Homo sapiens ACSM3 – Acyl-coenzyme A synthetase ACSM3, mitochondrial [Q53FZ2]

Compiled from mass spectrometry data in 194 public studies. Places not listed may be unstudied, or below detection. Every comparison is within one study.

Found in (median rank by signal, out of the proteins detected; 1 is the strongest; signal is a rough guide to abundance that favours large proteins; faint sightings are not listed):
- NUGC cells | #240 of 2200 (1 study)
- kidney tubulointerstitium | #450 of 6800 (1 study)
- NUGC-4 cells | #280 of 2300 (1 study)
- kidney tubules | #440 of 5000 (1 study)
- hepatocytes | #600 of 3500 (7 studies, 350 to 790)
- pancreatic cancer cells | #650 of 4000 (1 study)
- kidney cortex | #720 of 4600 (2 studies, 680 to 760)
- liver | #780 of 4800 (18 studies, middle half 610 to 960)
- kidney | #670 of 3200 (7 studies, 290 to 990)
- GP2d cells | #980 of 6700 (1 study)
- hepatocyte spheroids | #700 of 3200 (3 studies, 690 to 1100)
- primary hepatocytes | #1000 of 4900 (3 studies, 740 to 1000)
- liver spheroids | #950 of 3700 (2 studies, 740 to 1200)
- SET-2 cells | #1200 of 5900 (1 study)
- metastatic pancreatic ductal adenocarcinoma tumor | #1600 of 7000 (1 study)
- VCaP cells | #1600 of 6300 (2 studies, 1400 to 1700)
- K562 cells | #1600 of 6000 (22 studies, middle half 750 to 2300)
- HEL cells | #1500 of 5500 (1 study)
- tubulointerstitium | #760 of 1300 (1 study)
- HepaRG cells | #1000 of 2200 (3 studies, 520 to 1400)
- pancreas | #1800 of 6200 (3 studies, 1600 to 2500)
- colon goblet cells | #1900 of 6800 (1 study)
- LNCaP cells | #1900 of 6100 (6 studies, 1100 to 3400)
- prostate tumor orthograft (Homo sapiens with Mus musculus) | #1300 of 3000 (1 study)
- Calu-3 cells (Homo sapiens with Severe acute respiratory syndrome coronavirus 2) | #2100 of 7400 (3 studies, 1900 to 2500)
- Calu-3 cells | #2100 of 7400 (2 studies, 1900 to 2300)
- MEG-01 cells | #2200 of 7300 (2 studies, 610 to 3700)
- exocrine pancreas parenchyma | #2000 of 5900 (1 study)
- prostate | #1800 of 4700 (2 studies, 1400 to 2200)
- H460 cells | #2200 of 6500 (1 study)
- parietal cortex | #1700 of 3700 (1 study)
- exocrine pancreas | #2400 of 6700 (1 study)
- transplanted colon organoids | #2000 of 4700 (1 study)
- mobilized peripheral blood CD34+ cells | #2800 of 8300 (1 study)
- HT-29 cells | #3000 of 9400 (2 studies, 2300 to 3700)
- HEL92.1.7 cells | #2500 of 5800 (1 study)
- HFE145 cells | #1600 of 2400 (1 study)
- KMS-34 cells | #2300 of 4700 (1 study)
- patient-derived tumoroids | #2700 of 6600 (1 study)
- bone marrow plasma cells | #2100 of 3900 (1 study)
- proximal tubular epithelial cells | #2800 of 6400 (1 study)
- colorectal adenoma | #2500 of 5200 (2 studies, 1900 to 3100)
- NALM-6 cells | #3200 of 8100 (1 study)
- A549 cells (Homo sapiens with Simian adenovirus Y25 with Severe acute respiratory syndrome coronavirus 2) | #2900 of 6400 (1 study)
- colorectal cancer organoid cells | #2100 of 3000 (1 study)
- AsPC-1 cells | #3100 of 6700 (1 study)
- breast tumor | #2700 of 4600 (1 study)
- gastric cancer cell lines | #3400 of 7500 (1 study)
- pancreatic islets | #3100 of 5800 (2 studies, 2000 to 4200)
- A549 cells (Homo sapiens with Influenza A virus) | #3800 of 8800 (2 studies, 3700 to 3900)
- CD34+ hematopoietic stem/progenitor cells | #3400 of 7000 (1 study)
- colon | #2700 of 4400 (4 studies, 1700 to 4000)
- colorectal tumor | #3700 of 8000 (2 studies, 3600 to 3800)
- acute myeloid leukemia cells | #2700 of 4300 (1 study)
- colon mucosa | #2800 of 4200 (3 studies, 2100 to 3100)
- KM12C cells | #3500 of 6800 (1 study)
- jejunal enterocytes | #3300 of 6200 (1 study)
- LNCaP AI cells | #3500 of 6700 (1 study)
- HepAD38 cells | #2900 of 4400 (1 study)
- HepG2 cells | #3800 of 7300 (8 studies, middle half 3100 to 4500)
- esophagus | #3400 of 5900 (2 studies, 2800 to 4000)
- liver metastasis | #3800 of 7000 (1 study)
- ovarian carcinoma | #3000 of 4400 (1 study)
- pancreatic stroma | #3400 of 5300 (1 study)
- A-498 cells | #4000 of 7400 (1 study)
- HUVEC | #3800 of 6500 (1 study)
- NCI-H929 cells | #4400 of 8500 (1 study)
- LS180 cells | #4900 of 11000 (1 study)
- Huh7 cells (Homo sapiens with MERS coronavirus) | #3900 of 6900 (1 study)
- tumor | #3800 of 6200 (1 study)
- choroid plexus organoids | #3900 of 6300 (1 study)
- renal proximal tubular epithelial cells | #3900 of 6400 (1 study)
- prostate cancer organoids | #4100 of 7100 (1 study)
- ovarian tumor | #3900 of 6400 (1 study)
- renal proximal tubular epithelial cells (Homo sapiens with BK polyomavirus) | #4000 of 6400 (1 study)
- jejunal mucosa | #4000 of 6400 (1 study)
- mammary xenograft tumor (Homo sapiens with Mus musculus) | #4600 of 8100 (1 study)
- Caco-2 cells | #4400 of 7400 (1 study)
- A549 cells | #4500 of 7600 (8 studies, middle half 3500 to 4900)
- A549-ACE2 cells | #4200 of 6300 (1 study)
- KM12SM cells | #4300 of 6700 (1 study)
- Caco-2 cells (Homo sapiens with Severe acute respiratory syndrome coronavirus 2) | #4600 of 7400 (1 study)
- A549-ACE2 cells (Homo sapiens with Severe acute respiratory syndrome coronavirus 2) | #4200 of 6300 (1 study)
- PC-3 cells | #4500 of 6900 (3 studies, 2100 to 5100)
- JJN-3 cells | #5000 of 8400 (1 study)
- MDA-MB-231 cells | #5200 of 9400 (1 study)
- colon organoids | #4700 of 7500 (1 study)
- Huh7 cells | #5100 of 8600 (4 studies, 4000 to 7300)
- pancreatic tumor | #5400 of 8200 (2 studies, 5000 to 5700)
- LS1034 cells | #5300 of 7900 (1 study)
- prostate cancer cells | #6100 of 9600 (1 study)
- MM.1S cells | #5700 of 8300 (1 study)
- induced pluripotent stem cells | #6400 of 9600 (1 study)
- embryoid bodies | #6400 of 9500 (1 study)
- 1321N1 cells | #6800 of 11000 (1 study)
- SK-MEL-28 cells | #7300 of 11000 (1 study)

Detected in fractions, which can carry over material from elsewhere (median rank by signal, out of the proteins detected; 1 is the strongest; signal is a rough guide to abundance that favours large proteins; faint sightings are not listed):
- K562 cells, mitochondria | #130 of 3100 (1 study)
- K562 cells, mitochondria soluble fraction | #250 of 2200 (1 study)
- kidney tubulointerstitium, extracellular matrix-enriched fraction | #220 of 1500 (1 study)
- liver, low-speed pellet | #360 of 3600 (1 study)
- K562 cells, lysosomal insoluble fraction | #780 of 3600 (1 study)
- liver, microsomes | #940 of 3800 (1 study)

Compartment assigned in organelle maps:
- mitochondrion | A549 cells
- nucleus (UniProt gives mitochondrion) | NCI-H1975 cells

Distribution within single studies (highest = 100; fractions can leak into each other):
- prostate cancer cell lines 100, biliary tract cancer cell lines 32, kidney cancer cell lines 29, large intestine cancer cell lines 25, down to thyroid cancer cells 5
- CAL-51 cells 100, HCC1419 cells 86, T47D cells 67, MDA-MB-157 cells 51, down to MCF7 cells 27
- HCC1599 cells 100, HCC2157 cells 72, HCC1937 cells 60, BT-549 cells 57, down to SUM185PE cells 47
- hepatocytes 100, Kupffer cells 4
- SET-2 cells 100, HEL92.1.7 cells 31, UT-7 cells 8, ME-1 cells 3
- COG-LL-356h cells 100, NALL-1 cells 80, 697 cells 77, NALM-6 cells 45, down to MOLT-13 cells 10
- NUGC cells 100, MKN cells 2
- K562 cells 100, Jurkat cells 25, BLM cells 17, A431 cells 11, down to SK-MEL-2 cells 9
- LNCaP cells 100, K562 cells 47, HepG2 cells 25, U2OS cells 1, down to MCF7 cells 1
- K562 cells 100, MOLM-16 cells 25, NOMO-1 cells 3

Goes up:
- 22Rv1 prostate cancer cells vs benign RWPE-1 cells, both in MEM [human 22Rv1 prostate cancer cells vs human RWPE-1 benign prostate epithelial cells]: 9-fold (n=3)
- EBV infection (4 days) vs uninfected [primary B cells isolated from human peripheral blood and cultured]: 4.4-fold (n=3)
- EBV infection (7 days) vs uninfected [primary B cells isolated from human peripheral blood and cultured]: 5.1-fold (n=3)
- EBV infection (14 days) vs uninfected [primary B cells isolated from human peripheral blood and cultured]: 6.8-fold (n=3)
- EBV infection (28 days) vs uninfected [primary B cells isolated from human peripheral blood and cultured]: 11-fold (n=3)
- 20 µM E2 vs untreated [human BT474 breast cancer cells]: 1.6-fold (n=4)
- venetoclax-azacitidine resistant subline vs parental [human HL-60 acute myeloid leukemia cells]: 1.7-fold (n=4)
- PHD2 and GSTP1 double knockout vs control [human HT29 colorectal cancer cells]: 1.9-fold (n=3)
- induced hepatocytes vs iPSCs, both control [induced hepatocytes differentiated from human iPSCs in culture vs human induced pluripotent stem cells]: quantified only in iHep control (n=5)
- day 1 vs day 0 of neuronal differentiation [H9 human embryonic stem cells differentiating into induced neurons by NGN2 induction]: 2.8-fold (n=2)
- day 2 vs day 0 of neuronal differentiation [H9 human embryonic stem cells differentiating into induced neurons by NGN2 induction]: 2.9-fold (n=2)
- day 4 vs day 0 of neuronal differentiation [H9 human embryonic stem cells differentiating into induced neurons by NGN2 induction]: 2.2-fold (n=2)
- day 6 vs day 0 of neuronal differentiation [H9 human embryonic stem cells differentiating into induced neurons by NGN2 induction]: 1.5-fold (n=2)
- day 11 of differentiation vs day 0 iPSCs [human Ff-I01 iPSCs differentiated into hepatocyte-like cells in 2D culture]: 1.6-fold (n=3)
- day 13 of differentiation vs day 0 iPSCs [human Ff-I01 iPSCs differentiated into hepatocyte-like cells in 2D culture]: 3.5-fold (n=3)
- day 17 of differentiation vs day 0 iPSCs [human Ff-I01 iPSCs differentiated into hepatocyte-like cells in 2D culture]: 6.4-fold (n=2)
- day 21 of differentiation vs day 0 iPSCs [human Ff-I01 iPSCs differentiated into hepatocyte-like cells in 2D culture]: 3.3-fold (n=3)
- basal-out suspension culture vs Matrigel culture, both in differentiation medium for 6 days [human jejunal enteroids derived from adult stem cells]: 4.5-fold (n=4)
- PMA vs untreated, in SNORD127-inactivated cells [human K562 cells with SNORD127 gene inactivated]: 3.9-fold (n=3)
- PMA vs untreated, in SNORD98-inactivated cells [human K562 cells with SNORD98 gene inactivated]: 4.9-fold (n=4)
- PMA vs untreated, in SNORD91A-inactivated cells [human K562 cells with SNORD91A gene inactivated]: 5.7-fold (n=4)
- LIN28A overexpression vs empty vector [human K562 cells stably transduced with a lentiviral vector]: 1.3-fold (n=3)
- LNCaP prostate cancer cells vs benign RWPE-1 cells, both in MEM [human LNCaP prostate cancer cells vs human RWPE-1 benign prostate epithelial cells]: 6.1-fold (n=3)
- rosiglitazone vs DMSO (8 days) [in vitro differentiated human SGBS adipocytes]: 3.4-fold (n=3)
- 10 µM TBBPS vs DMSO (8 days) [in vitro differentiated human SGBS adipocytes]: 1.7-fold (n=4)
- hypoxia vs normoxia, both at pH 7.4 [human SW1222 colorectal cancer cells]: 1.8-fold (n=3)

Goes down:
- PTGES3 CRISPRi knockdown vs control sgRNA [human 22Rv1 prostate cancer cells expressing CRISPRi]: 1.6-fold (n=3)
- primary colorectal cancer tumour vs normal colon tissue [formalin-fixed paraffin-embedded tissue from colorectal cancer patients]: 2-fold (n=16)
- colorectal cancer vs adenoma [colorectal carcinoma tissue vs colorectal adenoma tissue]: 2.4-fold (n=30)
- invasive carcinoma vs FOXJ1-negative epithelium [laser-microdissected epithelial cells from human fallopian tube lesions and high-grade serous carcinoma]: 3.4-fold (n=6)
- gefitinib-resistant HCC827/GR vs parental HCC827 [human HCC827 lung adenocarcinoma cells]: 2.9-fold (n=3)
- 10 µM DUBTAC A1 (48 h) vs DMSO [human Huh7 cells]: 2.4-fold (n=3)
- day 8 vs day 0 of neuronal differentiation [H9 human embryonic stem cells differentiating into induced neurons by NGN2 induction]: 1.4-fold (n=2)
- day 10 vs day 0 of neuronal differentiation [H9 human embryonic stem cells differentiating into induced neurons by NGN2 induction]: 2.2-fold (n=2)
- day 12 vs day 0 of neuronal differentiation [H9 human embryonic stem cells differentiating into induced neurons by NGN2 induction]: 3-fold (n=2)
- day 4 of differentiation vs day 0 iPSCs [human Ff-I01 iPSCs differentiated into hepatocyte-like cells in 2D culture]: 2.7-fold (n=2)
- day 7 of differentiation vs day 0 iPSCs [human Ff-I01 iPSCs differentiated into hepatocyte-like cells in 2D culture]: 2.7-fold (n=3)
- heat shock (0 h recovery) vs mock shock [NP-40-soluble proteins of human K562 cells]: 1.4-fold (n=3)
- heat shock (1 h recovery) vs mock shock [NP-40-soluble proteins of human K562 cells]: 1.3-fold (n=3)
- heat shock (2 h recovery) vs mock shock [NP-40-soluble proteins of human K562 cells]: 1.4-fold (n=3)
- heat shock (3 h recovery) vs mock shock [NP-40-soluble proteins of human K562 cells]: 1.5-fold (n=3)
- HSP90beta knockout vs empty vector [human K562 cells]: 3.9-fold (n=5)
- imatinib-resistant ImR vs parental K562, both drug-free [human K562 chronic myeloid leukemia cells and their imatinib-resistant derivative ImR]: 2.7-fold (n=4)
- chromophobe renal cell carcinoma tumour vs adjacent healthy kidney tissue [adjacent non-tumour kidney tissue from patients with chromophobe renal cell carcinoma]: 2.6-fold (n=10)
- hepatocellular carcinoma tumor vs adjacent non-tumor tissue [liver tissue from patients with hepatocellular carcinoma]: 15-fold (n=124)
- hepatocellular carcinoma tumor vs matched adjacent non-tumor tissue [liver tissue of hepatocellular carcinoma patients]: 38-fold (n=8)
- lymphocyte-rich hepatocellular carcinoma vs adjacent normal tissue [formalin-fixed paraffin-embedded liver tissue from patients with hepatocellular carcinoma]: 3.5-fold (n=13)
- hepatocellular carcinoma tumor vs adjacent non-tumorous liver [immune cell-depleted cell pellets (tumor, hepatocyte and stromal cells) from liver tissue of patients with hepatocellular carcinoma]: 7.2-fold (n=29)
- severe alcohol-related hepatitis vs healthy liver [RIPA-insoluble protein fraction of human liver tissue]: 11-fold (n=11)
- 10 nM R1881 vs ethanol vehicle [human LNCaP cells grown in charcoal-stripped serum medium]: 1.6-fold (n=3)
- squamous cell carcinoma vs adenocarcinoma [early-stage non-small cell lung cancer tumours]: 1.7-fold (n=32)
- large cell carcinoma vs adenocarcinoma [early-stage non-small cell lung cancer tumours]: 1.5-fold (n=22)
- large cell neuroendocrine carcinoma vs adenocarcinoma [early-stage non-small cell lung cancer tumours]: 1.6-fold (n=10)
- pancreatoblastoma vs normal [formalin-fixed paraffin-embedded pancreas tissue from people]: 2.5-fold (n=9)
- pancreatic ductal adenocarcinoma vs normal [formalin-fixed paraffin-embedded pancreas tissue from people]: quantified only in normal (n=9)
- signet ring carcinoma cells vs non-cancerous epithelial cells [laser-microdissected cells from formalin-fixed prostate tissue of a patient with signet ring cell carcinoma]: 2.4-fold (n=3)

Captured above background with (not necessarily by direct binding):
- FLAG-SPSB1 pull-down vs empty vector pull-down [anti-FLAG pull-downs from human 293FT cells]: quantified only in SPSB1 bait (n=4)
- IL-23alpha co-IP vs empty vector, both UV-irradiated [co-immunoprecipitates from transfected human cells]: 3.9-fold (n=3)

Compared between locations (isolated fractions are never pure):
- membrane/organelle fraction vs cytosol, resting cells [Homo sapiens CD4+ T cells]: 3.4-fold higher (n=3)
- FOXJ1-positive vs FOXJ1-negative epithelium [laser-microdissected epithelial cells from human fallopian tube lesions and high-grade serous carcinoma]: 2.5-fold lower (n=25)
- hepatic stellate cells vs hepatocytes [Homo sapiens]: quantified only in Hepatocytes (n=3)
- liver sinusoidal endothelial cells vs hepatocytes [Homo sapiens]: quantified only in Hepatocytes (n=3)

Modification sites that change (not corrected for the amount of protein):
- Y57 phosphotyrosine (Q53FZ2): CRP-XL (10 µg/ml, 5 min) vs resting [washed blood platelets from healthy adult volunteers]: 2-fold lower (n=5)